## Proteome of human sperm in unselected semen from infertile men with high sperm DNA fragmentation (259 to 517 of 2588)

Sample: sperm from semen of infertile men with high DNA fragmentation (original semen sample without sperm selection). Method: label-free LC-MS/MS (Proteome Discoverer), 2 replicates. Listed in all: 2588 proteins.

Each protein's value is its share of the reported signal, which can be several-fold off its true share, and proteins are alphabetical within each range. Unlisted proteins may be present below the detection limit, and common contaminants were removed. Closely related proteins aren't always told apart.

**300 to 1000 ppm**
* ACADM – Medium-chain specific acyl-CoA dehydrogenase, mitochondrial [Q5T4U5]
* ACADS – Short-chain specific acyl-CoA dehydrogenase, mitochondrial [P16219]
* ACLY – ATP-citrate synthase [P53396]
* ACRV1 – Acrosomal protein SP-10 [P26436]
* ACSL6 – Long-chain-fatty-acid--CoA ligase 6 [Q9UKU0]
* ACTRT3 – Actin-related protein T3 [Q9BYD9]
* AFM – Afamin [P43652]
* AIFM1 – Apoptosis-inducing factor 1, mitochondrial [O95831]
* AKR1A1 – Aldo-keto reductase family 1 member A1 [P14550]
* ALDH1A2 – Retinal dehydrogenase 2 [O94788]
* ALDH9A1 – 4-trimethylaminobutyraldehyde dehydrogenase [P49189]
* ALDOC – Fructose-bisphosphate aldolase C [P09972]
* ANXA1 – Annexin A1 [P04083]
* ANXA3 – Annexin A3 [P12429]
* AP2B1 – AP-2 complex subunit beta [P63010]
* APEH – Acylamino-acid-releasing enzyme [P13798]
* APMAP – Adipocyte plasma membrane-associated protein [Q9HDC9]
* APOD – Apolipoprotein D [C9JF17]
* ARL8B – ADP-ribosylation factor-like protein 8B [Q9NVJ2]
* ARMC12 – Armadillo repeat-containing protein 12 [Q5T9G4]
* ARRDC5 – Arrestin domain-containing protein 5 [A6NEK1]
* ATAD3A – ATPase family AAA domain-containing protein 3A [Q9NVI7]
* ATP1A4 – Sodium/potassium-transporting ATPase subunit alpha-4 [Q13733]
* ATP5IF1 – ATPase inhibitor, mitochondrial [Q9UII2]
* ATP5PO – ATP synthase peripheral stalk subunit OSCP, mitochondrial [P48047]
* BANK1 – B-cell scaffold protein with ankyrin repeats [Q8NDB2]
* BASP1 – Brain acid soluble protein 1 [P80723]
* BRK1 – Protein BRICK1 [Q8WUW1]
* C9orf24 – Chromosome 9 open reading frame 24 [A0A8I5KRB0]
* CA2 – Carbonic anhydrase 2 [P00918]
* CALM3 – Calmodulin-3 [P0DP25]
* CALR – Calreticulin [K7EL50]
* CARS1 – Cysteine--tRNA ligase [B4DKY1]
* CAST – Calpastatin [H0Y9H6]
* CBR1 – Carbonyl reductase [NADPH] 1 [P16152]
* CCN3 – CCN family member 3 [P48745]
* CCT6A – T-complex protein 1 subunit zeta [P40227]
* CD177 – CD177 antigen [A0A087WVM2]
* CD47 – Leukocyte surface antigen CD47 [Q08722]
* CFAP20 – Cilia- and flagella-associated protein 20 [Q9Y6A4]
* CIB1 – Calcium and integrin-binding protein 1 [Q99828]
* CIMIP2A – Ciliary microtubule inner protein 2A [Q6J272]
* CLIC1 – Chloride intracellular channel protein 1 [O00299]
* CLTA – Clathrin light chain A [P09496]
* CLXN – Calaxin [Q9HAE3]
* COG5 – Conserved oligomeric Golgi complex subunit 5 [Q9UP83]
* COX5A – Cytochrome c oxidase subunit 5A, mitochondrial [P20674]
* COX5B – Cytochrome c oxidase subunit 5B, mitochondrial [P10606]
* CPT2 – Carnitine O-palmitoyltransferase 2, mitochondrial [A0A1B0GVF3]
* CPZ – Carboxypeptidase Z [Q66K79]
* CTSF – Cathepsin F [A0A7I2V5Q1]
* CTSV – Cathepsin L2 [O60911]
* CYCS – Cytochrome c [C9JFR7]
* DCXR – L-xylulose reductase [J3KS22]
* DDB1 – DNA damage-binding protein 1 [Q16531]
* DDN – Dendrin [O94850]
* DDX3Y – ATP-dependent RNA helicase DDX3Y [O15523]
* DHX9 – ATP-dependent RNA helicase A [Q08211]
* DLAT – Acetyltransferase component of pyruvate dehydrogenase complex [A0A7P0TBE2]
* DLD – Dihydrolipoyl dehydrogenase, mitochondrial [P09622]
* DNAH1 – Dynein axonemal heavy chain 1 [Q9P2D7]
* DNAH12 – Dynein axonemal heavy chain 12 [E9PG32]
* DNAH7 – Dynein axonemal heavy chain 7 [Q8WXX0]
* DNAJA4 – DnaJ homolog subfamily A member 4 [Q8WW22]
* DNAJB1 – DnaJ homolog subfamily B member 1 [P25685]
* DNPEP – Aspartyl aminopeptidase [E5RIA4]
* DPCD – Protein DPCD [Q9BVM2]
* DYNC1H1 – Cytoplasmic dynein 1 heavy chain 1 [Q14204]
* EEF1D – Elongation factor 1-delta [E9PRY8]
* EFCAB6 – EF-hand calcium-binding domain-containing protein 6 [Q5THR3]
* EFHC1 – EF-hand domain-containing protein 1 [A0A1B0GTB1]
* EFHC2 – EF-hand domain-containing family member C2 [Q5JST6]
* ELSPBP1 – Epididymal sperm-binding protein 1 [Q96BH3]
* EPRS1 – Bifunctional glutamate/proline--tRNA ligase [P07814]
* ERP44 – Endoplasmic reticulum resident protein 44 [Q9BS26]
* FABP5 – Fatty acid-binding protein 5 [Q01469]
* FH – Fumarate hydratase, mitochondrial [P07954]
* FLAD1 – FAD synthase [Q8NFF5]
* FOLH1 – Glutamate carboxypeptidase 2 [Q04609]
* FOXB1 – Forkhead box protein B1 [Q99853]
* FUNDC2 – FUN14 domain-containing protein 2 [Q9BWH2]
* GANAB – Neutral alpha-glucosidase AB [Q14697]
* GARIN3 – Golgi-associated RAB2 interactor protein 3 [Q8TC56]
* GARIN5B – Golgi-associated RAB2 interactor protein 5B [Q8N5Q1]
* GARS1 – Glycine--tRNA ligase [A0A6Q8PGI6]
* GDE1 – Glycerophosphodiester phosphodiesterase 1 [Q9NZC3]
* GDI2 – Rab GDP dissociation inhibitor beta [P50395]
* GEMIN4 – Gem-associated protein 4 [I3L2C7]
* GK3 – Glycerol kinase 3 [Q14409]
* GLB1 – Beta-galactosidase [P16278]
* GLO1 – Lactoylglutathione lyase [Q04760]
* GOT2 – Aspartate aminotransferase, mitochondrial [P00505]
* GSTP1 – Glutathione S-transferase P [P09211]
* H1-5 – Histone H1.5 [P16401]
* H1-7 – Testis-specific H1 histone [Q75WM6]
* H2AB2 – Histone H2A-Bbd type 2/3 [P0C5Z0]
* H3-7 – Histone H3-7 [Q5TEC6]
* HACL1 – 2-hydroxyacyl-CoA lyase 1 [Q9UJ83]
* HADH – Hydroxyacyl-coenzyme A dehydrogenase, mitochondrial [Q16836]
* HELLS – Lymphoid-specific helicase [Q9NRZ9]
* HSPA12B – Heat shock 70 kDa protein 12B [Q5JX83]
* HSPA13 – Heat shock 70 kDa protein 13 [P48723]
* HSPA4 – Heat shock 70 kDa protein 4 [P34932]
* HSPB1 – Heat shock protein beta-1 [P04792]
* HSPE1 – 10 kDa heat shock protein, mitochondrial [P61604]
* HSPH1 – Heat shock protein 105 kDa [Q92598]
* HUWE1 – E3 ubiquitin-protein ligase HUWE1 [Q7Z6Z7]
* IARS2 – Isoleucine--tRNA ligase, mitochondrial [Q9NSE4]
* IDH3A – Isocitrate dehydrogenase [NAD] subunit alpha, mitochondrial [P50213]
* IPO4 – Importin-4 [Q8TEX9]
* IRGC – Interferon-inducible GTPase 5 [Q6NXR0]
* ITLN1 – Intelectin-1 [Q8WWA0]
* IZUMO1 – Izumo sperm-egg fusion protein 1 [Q8IYV9]
* KARS1 – Lysine--tRNA ligase [Q15046]
* KIF5B – Kinesin-1 heavy chain [P33176]
* KLHL10 – Kelch-like protein 10 [Q6JEL2]
* LAMP1 – Lysosome-associated membrane glycoprotein 1 [P11279]
* LDHAL6B – L-lactate dehydrogenase A-like 6B [Q9BYZ2]
* LDHB – L-lactate dehydrogenase B chain [P07195]
* LGALS3BP – Galectin-3-binding protein [Q08380]
* LMAN1 – Protein ERGIC-53 [P49257]
* LONP1 – Lon protease homolog, mitochondrial [K7EKE6]
* LPL – Lipoprotein lipase [P06858]
* LTBP3 – Latent-transforming growth factor beta-binding protein 3 [Q9NS15]
* MARCHF1 – E3 ubiquitin-protein ligase MARCHF1 [D6RGC4]
* MAST1 – Microtubule-associated serine/threonine-protein kinase 1 [Q9Y2H9]
* MICAL1 – [F-actin]-monooxygenase MICAL1 [Q8TDZ2]
* MMAB – Corrinoid adenosyltransferase MMAB [Q96EY8]
* MOGS – Mannosyl-oligosaccharide glucosidase [A0A3B3IRK6]
* MPO – Myeloperoxidase [P05164]
* MROH1 – Maestro heat-like repeat-containing protein family member 1 [E9PHY8]
* MSMB – Beta-microseminoprotein [P08118]
* MTCH2 – Mitochondrial carrier homolog 2 [Q9Y6C9]
* MTTP – Microsomal triglyceride transfer protein large subunit [E9PBP6]
* MUC16 – Mucin-16 [Q8WXI7]
* MUC5B – Mucin-5B [Q9HC84]
* MXRA5 – Matrix-remodeling-associated protein 5 [Q9NR99]
* MYH14 – Myosin-14 [Q7Z406]
* MYH2 – Myosin-2 [Q9UKX2]
* MYO6 – Unconventional myosin-VI [A0A1Y0BRN3]
* NADSYN1 – Glutamine-dependent NAD(+) synthetase [Q6IA69]
* NDUFA13 – NADH dehydrogenase [ubiquinone] 1 alpha subcomplex subunit 13 [Q9P0J0]
* NFRKB – Nuclear factor-related to kappa-B-binding protein [E9PQ59]
* NPC2 – NPC intracellular cholesterol transporter 2 [G3V3E8]
* NPEPPS – Aminopeptidase [E9PLK3]
* NUP155 – Nuclear pore complex protein Nup155 [O75694]
* ODAD3 – Outer dynein arm-docking complex subunit 3 [A5D8V7]
* ODAD4 – Outer dynein arm-docking complex subunit 4 [Q96NG3]
* OGDH – 2-oxoglutarate dehydrogenase complex component E1 [Q02218]
* P3R3URF – PIK3R3 upstream open reading frame protein [A0A087WWA1]
* PAEP – Glycodelin [P09466]
* PARK7 – Parkinson disease protein 7 [Q99497]
* PCDHA5 – Protocadherin alpha-5 [Q9Y5H7]
* PCMT1 – Protein-L-isoaspartate(D-aspartate) O-methyltransferase [P22061]
* PCSK7 – Proprotein convertase subtilisin/kexin type 7 [Q16549]
* PCYT2 – Ethanolamine-phosphate cytidylyltransferase [Q99447]
* PDHA2 – Pyruvate dehydrogenase E1 component subunit alpha, testis-specific form, mitochondrial [P29803]
* PDHX – Pyruvate dehydrogenase protein X component, mitochondrial [O00330]
* PDIA4 – Protein disulfide-isomerase A4 [P13667]
* PEBP1 – Phosphatidylethanolamine-binding protein 1 [P30086]
* PGAM2 – Phosphoglycerate mutase 2 [P15259]
* PGK1 – Phosphoglycerate kinase 1 [P00558]
* PGRMC2 – Membrane-associated progesterone receptor component 2 [O15173]
* PHB1 – Prohibitin 1 [P35232]
* PHB2 – Prohibitin-2 [Q99623]
* PHKA2 – Phosphorylase b kinase regulatory subunit alpha, liver isoform [P46019]
* PITRM1 – Presequence protease, mitochondrial [A0A7I2V5H2]
* PLOD3 – Multifunctional procollagen lysine hydroxylase and glycosyltransferase LH3 [O60568]
* PMFBP1 – Polyamine-modulated factor 1-binding protein 1 [Q8TBY8]
* PPL – Periplakin [K7EKI8]
* PPP1CC – Serine/threonine-protein phosphatase PP1-gamma catalytic subunit [P36873]
* PPP1R7 – Protein phosphatase 1 regulatory subunit 7 [Q15435]
* PRCP – Lysosomal Pro-X carboxypeptidase [E9PNF7]
* PRDX2 – Peroxiredoxin-2 [P32119]
* PRDX5 – Peroxiredoxin-5, mitochondrial [P30044]
* PRKAR2A – cAMP-dependent protein kinase type II-alpha regulatory subunit [P13861]
* PRPF40A – Pre-mRNA-processing factor 40 homolog A [O75400]
* PSAP – Prosaposin [P07602]
* PSMA3 – Proteasome subunit alpha type-3 [P25788]
* PSMA4 – Proteasome subunit alpha type-4 [P25789]
* PSMA5 – Proteasome subunit alpha type-5 [P28066]
* PSMA6 – Proteasome subunit alpha type-6 [P60900]
* PSMB1 – Proteasome subunit beta type-1 [P20618]
* PSMB2 – Proteasome subunit beta type-2 [P49721]
* PSMB3 – Proteasome subunit beta type-3 [P49720]
* PSMB7 – Proteasome subunit beta type-7 [Q99436]
* PSMC2 – 26S proteasome regulatory subunit 7 [P35998]
* PSMC3 – 26S proteasome regulatory subunit 6A [P17980]
* PSMC5 – 26S proteasome regulatory subunit 8 [P62195]
* PSMD11 – 26S proteasome non-ATPase regulatory subunit 11 [O00231]
* PSMD13 – 26S proteasome non-ATPase regulatory subunit 13 [Q9UNM6]
* PSMD2 – 26S proteasome non-ATPase regulatory subunit 2 [Q13200]
* PSMD4 – 26S proteasome non-ATPase regulatory subunit 4 [P55036]
* PSMD5 – 26S proteasome non-ATPase regulatory subunit 5 [Q16401]
* PSMD6 – 26S proteasome non-ATPase regulatory subunit 6 [Q15008]
* PYGB – Glycogen phosphorylase, brain form [P11216]
* RAB11B – Ras-related protein Rab-11B [Q15907]
* RAB27A – Ras-related protein Rab-27A [P51159]
* RACK1 – Small ribosomal subunit protein RACK1 [P63244]
* RAN – GTP-binding nuclear protein Ran [B5MDF5]
* RNH1 – Ribonuclease inhibitor [P13489]
* ROBO2 – Roundabout homolog 2 [F8W703]
* ROPN1B – Ropporin-1B [Q9BZX4]
* RPL18 – 60S ribosomal protein L18 [G3V203]
* RPL7A – Large ribosomal subunit protein eL8 [P62424]
* RPN2 – Dolichyl-diphosphooligosaccharide--protein glycosyltransferase subunit 2 [P04844]
* RPS15A – 40S ribosomal protein S15a [I3L3P7]
* RPS16 – 40S ribosomal protein S16 [M0R210]
* RPS3 – Small ribosomal subunit protein uS3 [P23396]
* RPS8 – Small ribosomal subunit protein eS8 [P62241]
* SAXO1 – Stabilizer of axonemal microtubules 1 [Q8IYX7]
* SAXO3 – Stabilizer of axonemal microtubules 3 [A0A1B0GTJ6]
* SAXO4 – Stabilizer of axonemal microtubules 4 [Q7Z5V6]
* SDHB – Succinate dehydrogenase [ubiquinone] iron-sulfur subunit, mitochondrial [P21912]
* SEC61A2 – Protein transport protein Sec61 subunit alpha isoform 2 [Q8TC24]
* SEPTIN4 – Septin-4 [O43236]
* SFN – 14-3-3 protein sigma [P31947]
* SGTA – Small glutamine-rich tetratricopeptide repeat-containing protein alpha [A0A7I2V2U2]
* SIAE – Sialate O-acetylesterase [Q9HAT2]
* SIL1 – Nucleotide exchange factor SIL1 [Q9H173]
* SLC25A20 – Mitochondrial carnitine/acylcarnitine carrier protein [O43772]
* SMOC1 – SPARC-related modular calcium-binding protein 1 [Q9H4F8]
* SORD – Sorbitol dehydrogenase [Q00796]
* SPACA3 – Sperm acrosome membrane-associated protein 3 [Q8IXA5]
* SPACA4 – Sperm acrosome membrane-associated protein 4 [Q8TDM5]
* SPACA9 – Sperm acrosome-associated protein 9 [Q96E40]
* SPAG6 – Sperm-associated antigen 6 [O75602]
* SPANXC – Sperm protein associated with the nucleus on the X chromosome C [Q9NY87]
* SPATA31C1 – Spermatogenesis-associated protein 31C1 [P0DKV0]
* SPEM3 – Uncharacterized protein SPEM3 [A0A1B0GUW6]
* SPMIP5 – Sperm-associated microtubule inner protein 5 [Q8WW14]
* SPMIP8 – Sperm microtubule inner protein 8 [Q6URK8]
* SSBP1 – Single-stranded DNA-binding protein, mitochondrial [Q04837]
* ST13 – Hsc70-interacting protein [P50502]
* STIP1 – Stress-induced-phosphoprotein 1 [P31948]
* SUN5 – SUN domain-containing protein 5 [Q8TC36]
* SYPL1 – Synaptophysin-like protein 1 [Q16563]
* TBCD – Tubulin-specific chaperone D [J3KR97]
* TBL1Y – F-box-like/WD repeat-containing protein TBL1Y [Q9BQ87]
* TCP11 – T-complex protein 11 homolog [Q8WWU5]
* TEKT1 – Tektin-1 [Q969V4]
* TEX36 – Testis-expressed protein 36 [Q5VZQ5]
* TFAM – Transcription factor A, mitochondrial [Q00059]
* TIMP1 – Metalloproteinase inhibitor 1 [P01033]
* TLN1 – Talin-1 [Q9Y490]
* TRIML1 – Probable E3 ubiquitin-protein ligase TRIML1 [Q8N9V2]
* TSKS – Testis-specific serine kinase substrate [Q9UJT2]
* TSN – Translin [Q15631]
* TSNAX – Translin-associated protein X [Q99598]
* USP47 – Ubiquitin carboxyl-terminal hydrolase 47 [Q96K76]
* UTRN – Utrophin [P46939]
* VAMP3 – Vesicle-associated membrane protein 3 [Q15836]
* VPS13A – Intermembrane lipid transfer protein VPS13A [Q96RL7]
* YARS1 – Tyrosine--tRNA ligase, cytoplasmic [P54577]
* YWHAE – 14-3-3 protein epsilon [P62258]
* YWHAQ – 14-3-3 protein theta [P27348]

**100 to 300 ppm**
* PDIA6 – Protein disulfide-isomerase A6 [Q15084]
* SH3GLB1 – Endophilin-B1 [A0A087WW40]
* UBA6 – Ubiquitin-like modifier-activating enzyme 6 [A0AVT1]